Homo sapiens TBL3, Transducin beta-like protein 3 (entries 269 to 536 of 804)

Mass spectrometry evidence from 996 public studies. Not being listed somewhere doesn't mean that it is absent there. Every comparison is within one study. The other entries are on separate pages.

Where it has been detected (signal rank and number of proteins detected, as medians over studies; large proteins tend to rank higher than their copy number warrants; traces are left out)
- glioma stem cells | no. 1800 of 7000 (3 studies, 1400 to 1900)
- ChiPS4 cells | no. 1400 of 3900 (1 study)
- ACH-3P cells | no. 1100 of 2600 (1 study)
- LNCaP-abl cells | no. 950 of 1900 (1 study)
- skin tumor | no. 1800 of 6500 (1 study)
- HepAD38 cells | no. 1500 of 4400 (1 study)
- SeAx cells | no. 1300 of 3500 (1 study)
- HepG2 cells | no. 1700 of 6000 (20 studies, middle half 1300 to 2100)
- NCI-H2030 cells | no. 1700 of 5600 (2 studies, 1200 to 2200)
- peripheral blood leukocytes | no. 1400 of 4100 (1 study)
- OCI cells | no. 1200 of 2900 (1 study)
- MDA-MB-231 cells | no. 1600 of 4700 (32 studies, middle half 1100 to 2000)
- NCI-H1975 cells | no. 1700 of 5500 (2 studies, 1600 to 1800)
- DKFZ-BT40 cells | no. 1700 of 5600 (1 study)
- CD8+ CAR-T cells | no. 1800 of 6400 (1 study)
- lentoid bodies | no. 2100 of 8700 (1 study)
- lung tumor | no. 1800 of 6600 (3 studies, 1800 to 3100)
- iPSC-derived neural cells | no. 2100 of 8300 (1 study)
- IMR-90 cells | no. 2000 of 7500 (1 study)
- memory T cells | no. 1700 of 5500 (1 study)
- Hs 578T cells | no. 1700 of 5600 (2 studies, 850 to 2600)
- SiHa cells (Homo sapiens with Human papillomavirus type 16) | no. 1400 of 3900 (1 study)
- BT12 cells | no. 1100 of 2400 (1 study)
- epithelial cells | no. 1200 of 2900 (1 study)
- JJN-3 cells | no. 2100 of 8400 (1 study)
- iPSC-derived cardiomyocytes | no. 1800 of 6100 (4 studies, 1500 to 3500)
- LN-229 cells | no. 1200 of 2900 (1 study)
- CD4+ CAR-T cells | no. 1700 of 5100 (1 study)
- HSB-2 cells | no. 1300 of 3300 (1 study)
- enteroids | no. 1800 of 6300 (1 study)
- BT-549 cells | no. 2000 of 7000 (3 studies, 1700 to 2300)
- OCI-AML3 cells | no. 1500 of 4300 (3 studies, 1300 to 1800)
- BJ-5ta cells | no. 1900 of 6400 (1 study)
- SW480 cells | no. 1900 of 6700 (8 studies, middle half 1200 to 2200)
- WPMY-1 cells | no. 1300 of 3100 (1 study)
- colon cancer cells | no. 1800 of 6100 (1 study)
- MO3.13 cells | no. 980 of 1700 (3 studies, 680 to 1000)
- hCMEC/D3 cells | no. 1800 of 5500 (2 studies, 1700 to 1800)
- giant cell tumor of bone cells | no. 2000 of 7000 (1 study)
- EGI-1 cells | no. 1800 of 5800 (1 study)
- fibroblasts (Homo sapiens with Human betaherpesvirus 5) | no. 2000 of 6900 (1 study)
- iPSC-derived midbrain progenitor cells | no. 2000 of 6700 (1 study)
- colorectal cancer organoids | no. 1900 of 6300 (2 studies, 1300 to 2500)
- Caco-2 cells (Homo sapiens with Severe acute respiratory syndrome coronavirus 2) | no. 1700 of 5100 (4 studies, 1500 to 2100)
- iPSC-derived cardiomyocyte differentiation culture | no. 1600 of 4400 (1 study)
- K029A cells | no. 2000 of 6600 (1 study)
- Caki-1 cells | no. 1300 of 2800 (2 studies, 1200 to 1300)
- SUP-T1 cells | no. 1300 of 2700 (2 studies, 950 to 1600)
- 22Rv1 cells | no. 1700 of 5200 (7 studies, 610 to 3300)
- HPB-ALL cells | no. 1400 of 3200 (1 study)
- NCI-H929 cells | no. 2200 of 8500 (1 study)
- MCF-7 cells | no. 1900 of 6400 (21 studies, middle half 1200 to 2600)
- B cells | no. 1700 of 4900 (2 studies, 1500 to 1900)
- MM.1S cells | no. 1800 of 5600 (8 studies, middle half 1700 to 2200)
- mobilized peripheral blood CD34+ cells | no. 2200 of 8300 (1 study)
- Ramos cells | no. 1600 of 4300 (4 studies, 1200 to 1700)
- valve interstitial cells | no. 2200 of 7600 (1 study)
- HPNE cells | no. 1700 of 4900 (1 study)
- neural progenitor cells | no. 2000 of 6500 (4 studies, 1000 to 3300)
- cholangiocytes | no. 2200 of 7500 (1 study)
- HFFF-TERT fibroblasts (Homo sapiens with Vaccinia virus) | no. 2100 of 6900 (2 studies, 1900 to 2200)
- MV4-11 cells | no. 2000 of 6300 (6 studies, 1300 to 3100)
- RC-K8 cells | no. 2200 of 7800 (1 study)
- PC-3 cells | no. 1900 of 5800 (10 studies, middle half 1500 to 2100)
- AsPC-1 cells | no. 1800 of 5300 (2 studies, 1600 to 2000)
- hepatic stellate cells | no. 2000 of 6400 (1 study)
- HFFF2 cells | no. 2100 of 6700 (1 study)
- LNCaP AI cells | no. 2100 of 6700 (1 study)
- HFFF-TERT fibroblasts | no. 2100 of 6900 (2 studies)
- hematopoietic stem cells | no. 1500 of 3500 (1 study)
- NCI-H1650 cells | no. 1500 of 3300 (1 study)
- NCI-H660 cells | no. 2500 of 9500 (1 study)
- Huh7 cells (Homo sapiens with SARS coronavirus) | no. 2100 of 6500 (1 study)
- granulosa cells | no. 1800 of 5200 (2 studies, 1600 to 2100)
- foreskin fibroblasts | no. 2200 of 7200 (1 study)
- 2102Ep cells | no. 1500 of 3200 (1 study)
- LOUCY cells | no. 1600 of 3600 (1 study)
- CD4+CCR6+ T cells | no. 1800 of 5000 (1 study)
- UPMM3 cells | no. 1500 of 3200 (1 study)
- pericytes | no. 2100 of 6500 (1 study)
- glioblastoma stem cells | no. 1400 of 2900 (2 studies, 1200 to 1600)
- U251 cells | no. 1900 of 5400 (3 studies, 1700 to 2200)
- A549-hACE2 cells (Homo sapiens with Severe acute respiratory syndrome coronavirus 2) | no. 2200 of 6700 (1 study)
- endothelial cells | no. 1700 of 4300 (1 study)
- iPSC-derived neurons | no. 2200 of 6800 (6 studies, 840 to 3500)
- HSMM-C3 cells | no. 1700 of 4100 (1 study)
- leukemic stem/progenitor cells | no. 2300 of 7800 (1 study)
- hESC-derived organoids | no. 2200 of 7200 (1 study)
- HCT-15 cells | no. 1900 of 5400 (1 study)
- OVSAHO cells | no. 1900 of 5000 (1 study)
- naive T cells | no. 2000 of 5400 (1 study)
- NCI-H292 cells | no. 2100 of 6000 (1 study)
- umbilical vein endothelial cells | no. 2000 of 5600 (4 studies, 440 to 2500)
- GSC456 glioblastoma stem cells | no. 2200 of 7000 (1 study)
- trophectoderm stem cells | no. 1500 of 3000 (1 study)
- Caco-2 cells | no. 2100 of 6000 (4 studies, 1400 to 3200)
- A549-hACE2 cells | no. 2200 of 6700 (1 study)
- A549-ACE2 cells | no. 2000 of 5700 (3 studies, 1100 to 2400)
- midbrain organoids | no. 2200 of 6300 (1 study)
- H226 cells | no. 1500 of 3100 (1 study)
- soleus muscle | no. 2100 of 5800 (1 study)
- HSC-6 cells | no. 1600 of 3200 (1 study)
- brain endothelial cells | no. 2500 of 8500 (1 study)
- epidermis | no. 1400 of 2600 (1 study)
- adipose-derived stem cells | no. 1500 of 3100 (1 study)
- pericytes (Homo sapiens with Human immunodeficiency virus 1 with Severe acute respiratory syndrome coronavirus 2) | no. 2200 of 6500 (1 study)
- OMM2.5 cells | no. 1600 of 3400 (1 study)
- pericytes (Homo sapiens with Severe acute respiratory syndrome coronavirus 2) | no. 2200 of 6500 (1 study)
- PNT1A cells | no. 2000 of 5300 (1 study)
- jejunal enteroids | no. 2300 of 6700 (1 study)
- brain microvascular endothelial cells | no. 1900 of 4900 (5 studies, 1600 to 2100)
- SK-HEP-1 cells | no. 1700 of 3600 (1 study)
- dermal microvascular endothelial cells | no. 2300 of 6700 (2 studies, 2000 to 2600)
- iPSC-derived astrocytes (Homo sapiens with JC polyomavirus) | no. 2400 of 7600 (1 study)
- triple-negative breast cancer cells | no. 1300 of 2300 (1 study)
- AML cells | no. 2200 of 5800 (4 studies, 420 to 3000)
- intracellular in epithelial cells (Pseudomonas aeruginosa with Homo sapiens) | no. 1800 of 4200 (1 study)
- LPS141 cells | no. 2300 of 6600 (1 study)
- BxPC-3 cells | no. 1600 of 3300 (3 studies)
- DU145 cells | no. 2200 of 6200 (2 studies, 1800 to 2700)
- HPDE cells | no. 1400 of 2500 (1 study)
- HFFF-TERT fibroblasts (Homo sapiens with Human betaherpesvirus 5) | no. 2400 of 7000 (2 studies)
- BT-474 cells | no. 2100 of 5600 (3 studies, 1300 to 2200)
- iPSC-derived myoblasts | no. 2200 of 5700 (1 study)
- pancreatic neuroendocrine neoplasm | no. 2400 of 7000 (1 study)
- Huh1 cells | no. 2200 of 5900 (2 studies, 1700 to 2700)
- kidney organoids | no. 1800 of 3800 (2 studies, 890 to 2700)
- astrocytes | no. 2000 of 4800 (2 studies, 1900 to 2100)
- SNU-387 cells | no. 2300 of 6300 (2 studies, 1600 to 3000)
- HPAF-II cells | no. 1800 of 3800 (2 studies, 1700 to 1900)
- astrocytes (Homo sapiens with Human immunodeficiency virus 1 with Severe acute respiratory syndrome coronavirus 2) | no. 2200 of 5600 (1 study)
- H1975 cells | no. 1600 of 3000 (1 study)
- T47D cells | no. 2200 of 5700 (4 studies, 1000 to 2600)
- meibomian gland carcinoma cells | no. 1800 of 3800 (1 study)
- HGEK-16 gingival keratinocytes | no. 1600 of 3100 (1 study)
- intrahepatic cholangiocarcinoma cell lines | no. 1500 of 2700 (1 study)
- osteosarcoma cells | no. 2500 of 7100 (1 study)
- coronary artery smooth muscle cells | no. 1900 of 4000 (1 study)
- iPSC-derived macrophages | no. 2500 of 7200 (2 studies, 2300 to 2700)
- A549-ACE2 cells (Homo sapiens with Severe acute respiratory syndrome coronavirus 2) | no. 2200 of 5700 (3 studies, 1200 to 2400)
- LGG275 astrocytoma cells | no. 2100 of 5300 (1 study)
- iPSC-derived neuronal cells | no. 2600 of 7600 (1 study)
- Huh7 xenograft tumor (Homo sapiens with Mus musculus) | no. 2000 of 4400 (1 study)
- OPM-2 cells | no. 2700 of 8100 (1 study)
- astrocytes (Homo sapiens with Severe acute respiratory syndrome coronavirus 2) | no. 2200 of 5600 (1 study)
- SUIT-2 cells | no. 1400 of 2100 (1 study)
- lymphoma cell lines | no. 2900 of 9100 (1 study)
- MCF7-TR cells | no. 1700 of 3100 (1 study)
- limbal epithelial stem cells | no. 1900 of 4100 (1 study)
- THP-1 macrophages | no. 2200 of 5500 (6 studies, 2000 to 2600)
- HUVEC | no. 2400 of 6500 (5 studies, 1500 to 3500)
- HFF-1 cells (Homo sapiens with Human betaherpesvirus 5) | no. 2100 of 5100 (1 study)
- lung adenocarcinoma cells | no. 2500 of 7100 (2 studies, 370 to 4700)
- SK-OV-3 cells | no. 2100 of 4800 (3 studies, 1700 to 2500)
- skin-derived mast cells | no. 1900 of 4100 (1 study)
- Panc-1 cells | no. 2500 of 6600 (5 studies, 980 to 2700)
- skin fibroblasts | no. 2300 of 5700 (3 studies, 1800 to 4800)
- VCaP cells | no. 2400 of 6300 (2 studies, 1700 to 3200)
- neural stem cells | no. 2800 of 8400 (2 studies, 1900 to 3700)
- iPSC-derived microglia | no. 2500 of 6700 (2 studies, 2400 to 2600)
- HGEK-16 gingival keratinocytes (Homo sapiens with Aggregatibacter aphrophilus with Aggregatibacter actinomycetemcomitans) | no. 1800 of 3300 (1 study)
- SK-N-SH cells (Homo sapiens with Severe acute respiratory syndrome coronavirus 2) | no. 2100 of 4600 (1 study)
- organotypic epidermis | no. 2500 of 6700 (1 study)
- T cells | no. 1900 of 4000 (5 studies, 950 to 3000)
- NCI-H838 cells | no. 1700 of 3100 (1 study)
- DKFZ-BT66 cells | no. 2300 of 5700 (1 study)
- AGS cells | no. 2200 of 5300 (3 studies, 2100 to 2500)
- aortic endothelial cells | no. 2900 of 8600 (1 study)
- bronchial epithelial cells | no. 2100 of 4600 (2 studies, 1400 to 2800)
- bladder cancer cell lines | no. 2200 of 4900 (1 study)
- AMO-1 cells | no. 2300 of 5300 (1 study)
- UPMD2 cells | no. 1800 of 3200 (1 study)
- ovarian tumor | no. 2700 of 7300 (3 studies, 2100 to 3100)
- A431/CCKBR cells | no. 1900 of 3500 (1 study)
- CHME3 cells | no. 1900 of 3800 (1 study)
- medulloblastoma | no. 2800 of 7700 (2 studies, 2300 to 3300)
- colorectal tumor | no. 2800 of 8000 (2 studies, 1900 to 3700)
- HGEK-16 gingival keratinocytes (Homo sapiens with Aggregatibacter aphrophilus) | no. 1800 of 3300 (1 study)
- pancreatic stellate cells | no. 2100 of 4200 (1 study)
- KMS-34 cells | no. 2200 of 4700 (1 study)
- H1688 cells | no. 1500 of 2200 (1 study)
- cerebral organoids | no. 2600 of 6500 (6 studies, 1300 to 4000)
- exocrine pancreas | no. 2600 of 6700 (1 study)
- A549-ACE2 cells (Homo sapiens with Severe acute respiratory syndrome-related coronavirus) | no. 2400 of 5700 (1 study)
- kidney endothelial cells | no. 3000 of 8500 (1 study)
- choroid plexus organoids | no. 2600 of 6300 (1 study)
- RPE1 cells | no. 2000 of 3800 (4 studies, 1600 to 2400)
- lung endothelial cells | no. 3000 of 8500 (1 study)
- iPSC-derived astrocytes | no. 2700 of 6800 (4 studies, 1900 to 3500)
- C3A cells | no. 1900 of 3400 (1 study)
- blastocyst | no. 2500 of 5800 (1 study)
- hepatocytes | no. 2400 of 5200 (2 studies, 2100 to 2600)
- AC16 cells | no. 2600 of 6500 (2 studies, 2100 to 3200)
- head and neck squamous cell carcinoma tumor | no. 3200 of 9200 (1 study)
- CaOV3 cells | no. 2300 of 5000 (1 study)
- HFF-1 cells | no. 2400 of 5400 (3 studies, 2000 to 3700)
- melanoma | no. 2900 of 7400 (2 studies, 2100 to 3600)
- trophoblast stem cells | no. 2400 of 5200 (2 studies, 1400 to 3400)
- Ishikawa cells | no. 2400 of 5400 (2 studies, 2300 to 2600)
- luminal progenitor cells | no. 2500 of 5800 (1 study)
- CD8+ T cells | no. 1700 of 2600 (1 study)
- low-grade serous ovarian carcinoma cell lines | no. 2500 of 5500 (1 study)
- bone marrow mesenchymal stem cells | no. 2500 of 5500 (2 studies, 2400 to 2600)
- liver metastasis | no. 2800 of 7000 (1 study)
- chronic lymphocytic leukemia cells | no. 2200 of 4000 (2 studies, 2000 to 2300)
- OECM-1 cells | no. 2800 of 6700 (1 study)
- cardiac endothelial cells | no. 3100 of 8400 (1 study)
- induced neurons | no. 2800 of 6700 (4 studies, 1700 to 3000)
- ARPE-19 cells | no. 2800 of 6600 (2 studies, 2200 to 3400)
- cancer-associated fibroblasts | no. 2800 of 6700 (2 studies, 1600 to 4000)
- SCC-25 cells | no. 2000 of 3300 (1 study)
- SK-MEL-239 cells | no. 2400 of 4700 (1 study)
- RPTEC/TERT1 cells | no. 2000 of 3300 (2 studies, 1600 to 2400)
- HEL cells | no. 2600 of 5500 (1 study)
- MFM223 and MDA-MB-231 cells | no. 2900 of 6900 (1 study)
- liver spheroids | no. 2700 of 5900 (1 study)
- HGEK-16 gingival keratinocytes (Homo sapiens with Aggregatibacter actinomycetemcomitans) | no. 2000 of 3300 (1 study)
- OKF6/TERT1 cells | no. 2300 of 4100 (1 study)
- CD3+ T cells | no. 2000 of 3100 (1 study)
- breast tumor | no. 2400 of 4600 (3 studies, 1900 to 3400)
- colon organoids | no. 3100 of 7500 (1 study)
- lymphoblastoid cells | no. 2100 of 3600 (2 studies, 1400 to 2900)
- testis | no. 2700 of 5700 (1 study)
- MOLT-4 cells | no. 2700 of 5600 (2 studies, 2100 to 3200)
- Capan-2 cells | no. 2500 of 4900 (1 study)
- ovarian carcinoma | no. 2400 of 4400 (1 study)
- A549 cells (Homo sapiens with Severe acute respiratory syndrome coronavirus 2) | no. 2400 of 4500 (3 studies, 1500 to 2900)
- pancreatic tumor | no. 3300 of 8200 (2 studies, 3000 to 3500)
- MRC-5 cells | no. 2500 of 4700 (2 studies, 1500 to 3400)
- endothelial colony forming cells | no. 3300 of 8300 (1 study)
- amniotic fluid cells | no. 1900 of 2700 (1 study)
- medulloblastoma tumor | no. 3300 of 8300 (1 study)
- peripheral blood mononuclear cells | no. 2900 of 6100 (4 studies, 1500 to 4400)
- dermal fibroblasts | no. 2800 of 5900 (5 studies, 1300 to 4000)
- brain | no. 2700 of 5500 (2 studies, 1200 to 4300)
- liver endothelial cells | no. 3400 of 8400 (1 study)
- synovial membrane | no. 3100 of 7000 (1 study)
- KGN cells | no. 2300 of 3800 (2 studies, 2200 to 2300)
- colon mucosa | no. 2600 of 4900 (1 study)
- coronary artery endothelial cells | no. 2600 of 4800 (2 studies, 2200 to 2900)
- pancreas | no. 3000 of 6200 (1 study)
- pancreatic islets | no. 2900 of 5800 (2 studies, 2400 to 3300)
- bone marrow mesenchymal progenitor cells | no. 2200 of 3500 (1 study)
- AC16 cells (Homo sapiens with Severe acute respiratory syndrome coronavirus 2) | no. 2500 of 4400 (1 study)
- Purkinje cells | no. 2200 of 3400 (1 study)
- mesangial cells | no. 3200 of 6800 (1 study)
- endometrium | no. 2400 of 4000 (1 study)
- BT40 cells | no. 2600 of 4600 (1 study)
- SaOS-2 cells | no. 2900 of 5400 (2 studies, 2500 to 3200)
- blood outgrowth endothelial cells | no. 3600 of 8300 (1 study)
- craniopharyngioma | no. 2400 of 3600 (1 study)
- HEK293A cells | no. 2600 of 4400 (1 study)
- placenta barrier model | no. 3300 of 7000 (1 study)
- KURAMOCHI cells | no. 2800 of 5100 (1 study)
- lung | no. 3400 of 7300 (4 studies, 2200 to 4100)
- diffuse intrinsic pontine glioma cells | no. 2300 of 3300 (1 study)
- KM12L4a cells | no. 3000 of 5600 (1 study)
- iPSC-derived podocytes | no. 2300 of 3400 (1 study)
- metastatic pancreatic ductal adenocarcinoma tumor | no. 3300 of 7000 (1 study)
- skin organoid epidermis | no. 3300 of 7100 (1 study)
- bronchial epithelial cells (Homo sapiens with Severe acute respiratory syndrome-related coronavirus) | no. 2900 of 5400 (1 study)
- MRC-5 cells (Homo sapiens with Simian adenovirus Y25 with Severe acute respiratory syndrome coronavirus 2) | no. 3100 of 5900 (1 study)
- iPSC-derived dopaminergic neurons | no. 3700 of 8800 (1 study)
- EBC-1 cells | no. 3400 of 7100 (1 study)
- intestinal epithelial cell monolayers | no. 3000 of 5500 (1 study)
- bronchial epithelial cells (Homo sapiens with Severe acute respiratory syndrome coronavirus 2) | no. 3000 of 5400 (1 study)
- retinal pigment epithelium | no. 3400 of 7100 (1 study)
- articular chondrocytes | no. 3500 of 7200 (1 study)